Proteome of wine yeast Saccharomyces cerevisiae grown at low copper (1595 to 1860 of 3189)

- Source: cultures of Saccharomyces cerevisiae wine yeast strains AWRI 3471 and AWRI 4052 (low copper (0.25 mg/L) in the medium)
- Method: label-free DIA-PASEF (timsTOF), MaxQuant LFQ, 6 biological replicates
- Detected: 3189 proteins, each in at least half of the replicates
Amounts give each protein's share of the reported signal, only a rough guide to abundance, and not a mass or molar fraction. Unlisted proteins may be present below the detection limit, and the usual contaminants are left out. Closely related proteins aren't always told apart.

symbol	accession	protein_name	share (ppm)
COX12	Q01519	Cytochrome c oxidase subunit 12, mitochondrial	52
RPO26	P20435	DNA-directed RNA polymerases I, II, and III subunit RPABC2	52
YBR062C	P38239	Uncharacterized RING finger protein YBR062C	52
YPD1	Q07688	Phosphorelay intermediate protein YPD1	52
CNA1	P23287	Serine/threonine-protein phosphatase 2B catalytic subunit A1	52
PCC1	Q3E833	EKC/KEOPS complex subunit PCC1	52
MEX67	Q99257	mRNA export factor MEX67	52
GSH2	Q08220	Glutathione synthetase GSH2	51
PRE2	P30656	Proteasome subunit beta type-5	51
HCH1	P53834	Hsp90 co-chaperone HCH1	51
MOG1	P47123	Nuclear import protein MOG1	51
CDC28	P00546	Cyclin-dependent kinase 1	51
ADH7	P25377	NADP-dependent alcohol dehydrogenase 7	51
YME2	P32843	Mitochondrial escape protein 2	51
GAL83	Q04739	SNF1 protein kinase subunit beta-3	51
MAF1	P41910	Repressor of RNA polymerase III transcription MAF1	51
EDC3	P39998	Enhancer of mRNA-decapping protein 3	51
CIC1	P38779	Proteasome-interacting protein CIC1	51
DSE4	P53753	Glucan endo-1,3-beta-D-glucosidase 1	51
YOR131C	Q12486	Uncharacterized hydrolase YOR131C	51
NOP14	Q99207	Nucleolar complex protein 14	50
SNC2	P33328	Synaptobrevin homolog 2	50
FAP7	Q12055	Adenylate kinase isoenzyme 6 homolog FAP7	50
PTC7	P38797	Protein phosphatase 2C homolog 7, mitochondrial	50
SNF7	P39929	Vacuolar-sorting protein SNF7	50
VID27	P40157	Vacuolar import and degradation protein 27	50
PBA1	Q05778	Proteasome chaperone 1	50
CYC3	P06182	Holocytochrome-c synthase	50
SDC1	Q03323	COMPASS component SDC1	50
SLO1	Q3E784	SCOCO-like protein 1	50
MRP13	P12686	Small ribosomal subunit protein mS27	50
SHY1	P53266	Cytochrome oxidase assembly protein SHY1	50
MSW1	P04803	Tryptophan--tRNA ligase, mitochondrial	49
PMR1	P13586	Calcium-transporting ATPase 1	49
CSE1	P33307	Importin alpha re-exporter	49
CET1	O13297	mRNA-capping enzyme subunit beta	49
CUE3	P53137	RQC trigger complex subunit CUE3	49
MIR1	P23641	Mitochondrial phosphate carrier protein	49
SRB6	P32570	Mediator of RNA polymerase II transcription subunit 22	49
NOG1	Q02892	Nucleolar GTP-binding protein 1	49
PRS2	P38620	Ribose-phosphate pyrophosphokinase 2	49
MIX14	Q04341	Mitochondrial intermembrane space cysteine motif-containing protein MIX14	49
PAF1	P38351	RNA polymerase II-associated protein 1	49
MED4	Q12343	Mediator of RNA polymerase II transcription subunit 4	49
RSC6	P25632	Chromatin structure-remodeling complex protein RSC6	49
IES5	P40060	Ino eighty subunit 5	49
ABP140	Q08641	tRNA(Thr) (cytosine(32)-N(3))-methyltransferase	49
LUC7	Q07508	Protein LUC7	49
CDC36	P06100	General negative regulator of transcription subunit 2	49
COX15	P40086	Heme A synthase COX15	49
DUS3	Q06053	tRNA-dihydrouridine(47) synthase [NAD(P)(+)]	49
PRS3	P38689	Ribose-phosphate pyrophosphokinase 3	49
MRPS5	P33759	Small ribosomal subunit protein uS5m	48
CBC2	Q08920	Nuclear cap-binding protein subunit 2	48
SOP4	P39543	Protein SOP4	48
NYV1	Q12255	Vacuolar v-SNARE NYV1	48
KEL3	Q08979	Kelch repeat-containing protein 3	48
GSY2	P27472	Glycogen [starch] synthase isoform 2	48
TFC7	Q12415	Transcription factor tau 55 kDa subunit	48
MGM101	P32787	Mitochondrial genome maintenance protein MGM101	48
HEH2	Q03281	Inner nuclear membrane protein HEH2	48
RPB8	P20436	DNA-directed RNA polymerases I, II, and III subunit RPABC3	48
MRPL24	P36525	Large ribosomal subunit protein bL28m	48
RRP42	Q12277	Exosome complex component RRP42	48
SLF1	Q12034	Protein SLF1	48
MRD1	Q06106	Multiple RNA-binding domain-containing protein 1	47
TBF1	Q02457	Protein TBF1	47
RIB2	Q12362	Bifunctional protein RIB2	47
BAS1	P22035	Myb-like DNA-binding protein BAS1	47
NOC3	Q07896	Nucleolar complex-associated protein 3	47
GLE2	P40066	mRNA export factor GLE2	47
HRT1	Q08273	RING-box protein HRT1	47
NBR9	Q08954	Endonuclease NBR9	47
ECM19	Q06011	Protein ECM19	47
EMG1	Q06287	Ribosomal RNA small subunit methyltransferase NEP1	47
MRPL11	P36521	Large ribosomal subunit protein uL10m	47
YOL057W	Q08225	Probable dipeptidyl peptidase 3	47
BRX1	Q08235	Ribosome biogenesis protein BRX1	47
YHI9	P38765	Uncharacterized isomerase YHI9	47
SPT7	P35177	SAGA complex subunit SPT7	47
NOP15	P53927	Ribosome biogenesis protein 15	47
ITR1	P30605	Myo-inositol transporter 1	47
TSR2	Q06672	Pre-rRNA-processing protein TSR2	47
HEM1	P09950	5-aminolevulinate synthase, mitochondrial	47
NOT3	P06102	General negative regulator of transcription subunit 3	47
RNH1	Q04740	Ribonuclease H	47
GGA1	Q06336	ADP-ribosylation factor-binding protein GGA1	47
SUV3	P32580	ATP-dependent RNA helicase SUV3, mitochondrial	47
CPS1	P27614	Carboxypeptidase S	46
ROG3	P43602	Protein ROG3	46
PBR1	P53878	Uncharacterized oxidoreductase YNL181W	46
DFM1	Q12743	DER1-like family member protein 1	46
TRM1	P15565	tRNA (guanine(26)-N(2))-dimethyltransferase, mitochondrial	46
SLM4	P38247	Protein SLM4	46
NOP16	P40007	Nucleolar protein 16	46
HEL2	Q05580	E3 ubiquitin-protein ligase HEL2	46
MRPL8	P22353	Large ribosomal subunit protein bL17m	46
SRM1	P21827	Guanine nucleotide exchange factor SRM1	46
RPF2	P36160	Ribosome biogenesis protein RPF2	46
DAD3	P69850	DASH complex subunit DAD3	46
IES4	Q08561	Ino eighty subunit 4	46
UFD2	P54860	E4 ubiquitin-protein ligase UFD2	46
TIP41	Q12199	Type 2A phosphatase activator TIP41	46
YOS9	Q99220	Protein OS-9 homolog	46
YNR021W	P53723	UPF0674 endoplasmic reticulum membrane protein YNR021W	46
SPC110	P32380	Spindle pole body component 110	46
DUR1,2	P32528	Urea amidolyase	45
CMP2	P14747	Serine/threonine-protein phosphatase 2B catalytic subunit A2	45
PTA1	Q01329	Pre-tRNA-processing protein PTA1	45
REF2	P42073	RNA end formation protein 2	45
IXR1	P33417	Intrastrand cross-link recognition protein	45
SDS23	P53172	Protein SDS23	45
PEP12	P32854	Syntaxin PEP12	45
AHA1	Q12449	Hsp90 co-chaperone AHA1	45
SFT2	P38166	Protein transport protein SFT2	45
RQC2	Q12532	Ribosome quality control complex subunit 2	45
NMT1	P14743	Glycylpeptide N-tetradecanoyltransferase	45
SSQ1	Q05931	Iron-sulfur cluster biogenesis chaperone, mitochondrial	45
BNI1	P41832	Protein BNI1	45
YPK1	P12688	Serine/threonine-protein kinase YPK1	45
CRH1	P53301	Congo red hypersensitive protein 1	45
SMI1	P32566	Cell wall assembly regulator SMI1	44
GTB1	Q04924	Glucosidase 2 subunit beta	44
FMC1	P40491	ATP synthase assembly factor FMC1, mitochondrial	44
YPI1	P43587	Type 1 phosphatases regulator YPI1	44
BUD14	P27637	Bud site selection protein 14	44
YUH1	P35127	Ubiquitin carboxyl-terminal hydrolase YUH1	44
YMR124W	P39523	Uncharacterized protein YMR124W	44
KAP114	P53067	Importin subunit beta-5	44
NIC96	P34077	Nucleoporin NIC96	44
TAE1	P38340	Alpha N-terminal protein methyltransferase 1	43
YER134C	P40081	Putative magnesium-dependent phosphatase YER134C	43
GYP5	Q12344	GTPase-activating protein GYP5	43
IMD4	P50094	Inosine-5'-monophosphate dehydrogenase 4	43
PTM1	P32857	Membrane protein PTM1	43
EFG1	Q3E705	rRNA-processing protein EFG1	43
YDR248C	Q03786	Probable gluconokinase	43
TDA11	P38854	Topoisomerase I damage affected protein 11	43
AIR1	P40507	Protein AIR1	43
MCM5	P29496	Minichromosome maintenance protein 5	43
SRP102	P36057	Signal recognition particle receptor subunit beta	43
SRP101	P32916	Signal recognition particle receptor subunit alpha homolog	43
RSC58	Q07979	Chromatin structure-remodeling complex protein RSC58	43
YLR225C	Q05948	Uncharacterized SVF1-like protein YLR225C	43
DSC3	Q12015	DSC E3 ubiquitin ligase complex subunit 3	43
UTP11	P34247	U3 small nucleolar RNA-associated protein 11	43
SEC12	P11655	Guanine nucleotide-exchange factor SEC12	43
VPS70	P47161	Vacuolar protein sorting-associated protein 70	43
OCA1	P50946	Putative tyrosine-protein phosphatase OCA1	43
TDA10	P42938	Probable ATP-dependent kinase TDA10	42
FAR8	Q05040	Factor arrest protein 8	42
MNN9	P39107	Mannan polymerase complexes subunit MNN9	42
IMP2'	P32351	Sugar utilization regulatory protein IMP2	42
FDC1	Q03034	Ferulic acid decarboxylase 1	42
TIM23	P32897	Mitochondrial import inner membrane translocase subunit TIM23	42
VOA1	P53262	V0 assembly protein 1	42
YLH47	Q06493	LETM1 domain-containing protein YLH47, mitochondrial	42
CCA1	P21269	CCA tRNA nucleotidyltransferase, mitochondrial	42
MRP51	Q02950	Small ribosomal subunit protein bS1m	42
MOT2	P34909	General negative regulator of transcription subunit 4	41
UBP10	P53874	Ubiquitin carboxyl-terminal hydrolase 10	41
RTS1	P38903	Serine/threonine-protein phosphatase 2A 56 kDa regulatory subunit delta isoform	41
KCS1	Q12494	Inositol hexakisphosphate kinase 1	41
MGM1	P32266	Dynamin-like GTPase MGM1, mitochondrial	41
TDA1	Q03533	Serine/threonine-protein kinase TDA1	41
CHO1	P08456	CDP-diacylglycerol--serine O-phosphatidyltransferase	41
TRS31	Q03337	Trafficking protein particle complex subunit 31	41
CDC11	P32458	Cell division control protein 11	41
MDV1	P47025	Mitochondrial division protein 1	41
RPC37	P36121	DNA-directed RNA polymerase III subunit RPC5	41
SAP190	P36123	SIT4-associating protein SAP190	41
MPD1	Q12404	Protein disulfide-isomerase MPD1	41
MHT1	Q12525	Homocysteine S-methyltransferase 1	41
MNN11	P46985	Probable alpha-1,6-mannosyltransferase MNN11	41
TCD2	P36101	tRNA threonylcarbamoyladenosine dehydratase 2	41
NMD4	Q12129	Nonsense-mediated decay protein 4	41
NOP8	Q08287	60S ribosome subunit biogenesis protein NOP8	41
TFB6	Q08816	General transcription and DNA repair factor IIH subunit TFB6	41
CSE2	P33308	Mediator of RNA polymerase II transcription subunit 9	41
GSH1	P32477	Glutamate--cysteine ligase	41
TYW3	P53177	tRNA wybutosine-synthesizing protein 3	40
EPS1	P40557	ER-retained PMA1-suppressing protein 1	40
APL2	P36000	AP-1 complex subunit beta-1	40
DPL1	Q05567	Sphingosine-1-phosphate lyase	40
PDR16	P53860	Phosphatidylinositol transfer protein PDR16	40
SEC15	P22224	Exocyst complex component SEC15	40
MRPL27	P36526	Large ribosomal subunit protein mL41	40
MET4	P32389	Transcriptional activator of sulfur metabolism MET4	40
CTI6	Q08923	Histone deacetylase complex subunit CTI6	40
SNX3	Q08826	Sorting nexin-3	40
RAI1	P53063	Decapping nuclease RAI1	40
APL5	Q08951	AP-3 complex subunit delta	40
SRC1	Q03707	Inner nuclear membrane protein SRC1	40
SEC1	P30619	Protein transport protein SEC1	40
RPC82	P32349	DNA-directed RNA polymerase III subunit RPC3	40
CSS2	P43600	Secreted protein CSS2	40
SSF1	P38789	Ribosome biogenesis protein SSF1	40
RPO31	P04051	DNA-directed RNA polymerase III subunit RPC1	40
AIM29	P36154	Altered inheritance rate of mitochondria protein 29	40
SEC16	P48415	COPII coat assembly protein SEC16	39
ARP5	P53946	Actin-related protein 5	39
VAM3	Q12241	Syntaxin VAM3	39
YDR391C	Q04170	Uncharacterized protein YDR391C	39
PIB2	P53191	Glutamine sensor PIB2	39
RGD2	P43556	Rho-GTPase-activating protein RGD2	39
TAF5	P38129	SAGA complex/transcription factor TFIID complex subunit TAF5	39
SPB1	P25582	27S pre-rRNA (guanosine(2922)-2'-O)-methyltransferase	39
YIP4	P53093	Protein YIP4	39
ARL1	P38116	ADP-ribosylation factor-like protein 1	39
RIX7	Q07844	Ribosome biogenesis ATPase RIX7	39
COQ1	P18900	Hexaprenyl pyrophosphate synthase, mitochondrial	39
MCT1	Q12283	Malonyl CoA-acyl carrier protein transacylase, mitochondrial	39
SPC2	Q04969	Signal peptidase complex subunit 2	39
CMC2	Q3E7A4	COX assembly mitochondrial protein 2	39
EAF3	Q12432	Chromatin modification-related protein EAF3	39
MRPL36	P36531	Large ribosomal subunit protein bL31m	38
AIM23	P47015	Altered inheritance of mitochondria protein 23, mitochondrial	38
PEX19	Q07418	Peroxisomal membrane protein import receptor PEX19	38
VHS2	P40463	Protein VHS2	38
MID2	P36027	Cell wall integrity sensor MID2	38
AIM10	P39965	Probable proline--tRNA ligase, mitochondrial	38
KEX1	P09620	Pheromone-processing carboxypeptidase KEX1	38
HBT1	Q07653	Protein HBT1	38
YTM1	Q12024	Ribosome biogenesis protein YTM1	38
SEC3	P33332	Exocyst complex component SEC3	38
RRP6	Q12149	Exosome complex exonuclease RRP6	38
MCY1	P53206	Putative mitochondrial cysteine synthase	38
RSM25	P40496	Small ribosomal subunit protein mS23	38
MEF1	P25039	Elongation factor G, mitochondrial	38
TCD1	P38756	tRNA threonylcarbamoyladenosine dehydratase 1	38
RDL2	Q08742	Thiosulfate sulfurtransferase RDL2, mitochondrial	38
SGF73	P53165	SAGA complex subunit SGF73	38
PGM1	P33401	Phosphoglucomutase 1	38
BNA6	P43619	Nicotinate-nucleotide pyrophosphorylase [carboxylating]	37
RSM28	Q03430	Small ribosomal subunit protein mS46	37
FUN19	P28003	SWIRM domain-containing protein FUN19	37
AFG3	P39925	Mitochondrial inner membrane m-AAA protease component YTA10	37
BDF1	P35817	Bromodomain-containing factor 1	37
ISU2	Q12056	Iron sulfur cluster assembly protein 2, mitochondrial	37
RPD3	P32561	Histone deacetylase RPD3	37
RSC9	Q03124	Chromatin structure-remodeling complex subunit RSC9	37
YFR016C	P43597	Uncharacterized protein YFR016C	37
GON7	P46984	EKC/KEOPS complex subunit GON7	37
PSE1	P32337	Importin subunit beta-3	37
THO2	P53552	THO complex subunit 2	37
DOP1	Q03921	Protein DOP1	37
GCD1	P09032	Translation initiation factor eIF2B subunit gamma	37
XPT1	P47165	Xanthine phosphoribosyltransferase 1	37
BOL1	Q3E793	BolA-like protein 1	37
NBA1	Q08229	Protein NBA1	37
MSC3	Q05812	Meiotic sister-chromatid recombination protein 3	37
NPC2	Q12408	Phosphatidylglycerol/phosphatidylinositol transfer protein	37
ATG20	Q07528	Autophagy-related protein 20	37
TOR2	P32600	Serine/threonine-protein kinase TOR2	37
SWA2	Q06677	Auxilin-like clathrin uncoating factor SWA2	37
MIT1	P40002	Transcriptional regulator MIT1	37
RRP4	P38792	Exosome complex component RRP4	37
RFC3	P38629	Replication factor C subunit 3	37
EHD3	P28817	Small ribosomal subunit protein mS47	37
TRI1	Q05024	Protein TRI1	36
TRM2	P33753	tRNA (uracil(54)-C(5))-methyltransferase	36
RRP43	P25359	Exosome complex component RRP43	36
BNA7	Q04066	Kynurenine formamidase	36
VPS29	P38759	Vacuolar protein sorting-associated protein 29	36
AGE2	P40529	ADP-ribosylation factor GTPase-activating protein effector protein 2	36
TRP3	P00937	Multifunctional tryptophan biosynthesis protein	36